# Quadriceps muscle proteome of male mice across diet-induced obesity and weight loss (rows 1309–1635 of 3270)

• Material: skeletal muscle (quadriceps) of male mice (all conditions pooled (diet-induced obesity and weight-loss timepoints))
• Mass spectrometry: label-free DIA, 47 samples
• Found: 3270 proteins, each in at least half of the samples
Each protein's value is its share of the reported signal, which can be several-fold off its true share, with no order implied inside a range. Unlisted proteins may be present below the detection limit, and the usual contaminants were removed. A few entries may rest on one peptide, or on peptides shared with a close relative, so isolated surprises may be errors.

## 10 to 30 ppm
• Abcb7
• Abcc9
• Abhd11
• Acly
• Acot9
• Acp6
• Actr3
• Adk
• Adprh
• Ak2
• Akt2
• Alpk3
• Ankrd2
• Ano10
• Anp32a
• Anp32b
• Anp32e
• Anxa10
• Anxa3
• Aoc3
• Ap1b1
• Ap2a1
• Ap2b1
• Ap2s1
• Aprt
• Arf6
• Arl8b
• Arpc2
• Arpp19
• As3mt
• Asah1
• Asb2
• Atad3a
• Atox1
• Atp4a
• Atp6v1b2
• Aup1
• B2m
• Bag1
• Banf1
• Bcam
• Bcap29
• Bckdhb
• Bcl2l13
• Blvrb
• Bola1
• Bpnt1
• Bpnt2
• C3
• Cacng1
• Cacybp
• Cand1
• Cat
• Cbr4
• Ccdc134
• Chmp2a
• Chmp4b
• CIMAP1C
• Clu
• Cluh
• Col18a1
• Col6a5
• Cops7a
• Cp
• Csde1
• Cstb
• Ctbp1
• Ctsb
• Ctsz
• Cuedc1
• Cul2
• Cul3
• Cyb5a
• Cyb5b
• Czib
• Dad1
• Dctn1
• Dctn3
• Dcun1d2
• Ddx17
• Ddx19a
• Dglucy
• Dhrs7b
• Dnajb5
• Dnajc11
• Dnajc3
• Dynll1
• Eif1ax
• Eif3a
• Eif3c
• Eif3d
• Eif3f
• Eif3k
• Eif4e
• Eif4g2
• Eif4h
• Eif6
• Elavl1
• Eloc
• Emc2
• Emc3
• Emc4
• Erlin2
• Erp29
• Esyt2
• Etfrf1
• Ethe1
• Fabp5
• Fahd2a
• Fam136a
• Fam210a
• Farsa
• Fasn
• Fastkd3
• Fbl
• Fermt2
• Fgb
• Fkbp4
• Fus
• G3bp2
• Gamt
• Ganc
• Get4
• Gfm1
• Gls
• Gpc1
• Gpt2
• Grpel1
• Gsk3a
• Gsk3b
• H6pd
• Hdgf
• Hint3
• Hm13
• Hmgb2
• Hmgcl
• Hmox2
• Hnrnpa1
• Hnrnpl
• Hsd17b4
• Hsdl2
• Hspbp1
• Iars2
• Ier3ip1
• Igbp1
• Ighg1
• Ighm
• Inmt
• Isca2
• Jagn1
• Kcnj11
• Kpna1
• Kyat1
• Kyat3
• Lactb
• Lama4
• Lclat1
• Lman2
• Lmod3
• Lpcat3
• Lrrc59
• Lzic
• Maoa
• Map2k4
• Map3k20
• Mapk1
• Mapk9
• Mars1
• Mat2b
• Mcpt3
• Memo1
• Mettl21c
• Micos13
• Mlf1
• Mmgt1
• Mospd1
• Mri1
• Mrpl21
• Mtatp8
• Mtnd4
• Mtres1
• Mvp
• Mydgf
• Myo18a
• Naa25
• Nae1
• Naxd
• Ncln
• Ndufaf6
• Nedd4
• Nono
• Nploc4
• Nrap
• Nudt16
• Nudt2
• Nudt3
• Ociad1
• Ogt
• Opa3
• Orm1
• Osbp
• Ostf1
• P01878 (Ig alpha chain C region)
• P03987 (Ig gamma-3 chain C region)
• Pacsin2
• Pals2
• Pank4
• Pdap1
• Pdia4
• Pdk1
• Pdlim1
• Pepd
• Perm1
• Pfdn2
• Pfdn5
• Pgm5
• Pigk
• Pin4
• Pitrm1
• Pkia
• Plaa
• Plpp3
• Pmpcb
• Pnp
• Pomgnt2
• Popdc1
• Ppme1
• Ppp1cc
• Ppp1r2
• Ppp2r5a
• Pptc7
• Preb
• Prg2
• Prkca
• Prmt5
• Prorsd1
• Psmd5
• Psmd8
• Psme4
• Ptges3l
• Ptgr3
• Ptms
• Pura
• Rab5a
• Rab6a
• Rabggta
• Rap1a
• Rnf123
• Rnpep
• Rpl29
• Rpl30
• Rpl37a
• Rps6ka3
• Rragc
• RtcA
• Rtn4ip1
• RTRAF
• Ryr3
• S100a13
• S100a4
• Sacm1l
• Sec11a
• Sec23a
• Serpind1
• Serpinf2
• Serping1
• Sh3bgrl3
• Sirt2
• Slc41a3
• Slc44a2
• Slmap
• Smox
• Snd1
• Snrpb/Snrpn
• Snx3
• Sorbs2
• Srpra
• Srsf2
• Srsf7
• Ssbp1
• Sspn
• Steap4
• Sts
• Stt3b
• Stx4
• Sun2
• Svil
• Syap1
• Syngr2
• Tars1
• Tent4b
• Thop1
• Timm50
• Timm8a2/Timm8a1
• Tiprl
• Tln1
• Tmed4
• Tmed5
• Tmem143
• Tmem205
• Tmem43
• Tnip2
• Tnni1
• Tom1
• Tom1l2
• Tomm22
• Tomm40
• Tomm70
• Tor1aip1
• Trappc3
• Trim63
• Tsc2
• Tubb2b
• Txndc5
• U2af2
• Ubac1
• Ubl5
• Ubr4
• Ufsp2
• Uso1
• Usp15
• Usp47
• Vps25
• Vps29
• Vps35
• Yif1b
• Ykt6